UXS1 (UDP-glucuronate decarboxylase 1) in Bos taurus [E1BMI4]

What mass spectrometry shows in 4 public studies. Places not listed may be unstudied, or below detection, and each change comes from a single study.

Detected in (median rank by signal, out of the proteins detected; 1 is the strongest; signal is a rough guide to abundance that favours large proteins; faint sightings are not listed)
- anterior pituitary — rank 1100 of 3800 (1 study)
- 8-12 cell embryo — rank 960 of 1600 (1 study)
- 4-6 cell embryo — rank 1100 of 1600 (1 study)
- embryo — rank 1100 of 1700 (1 study)
- granulosa cells — rank 2400 of 4100 (1 study)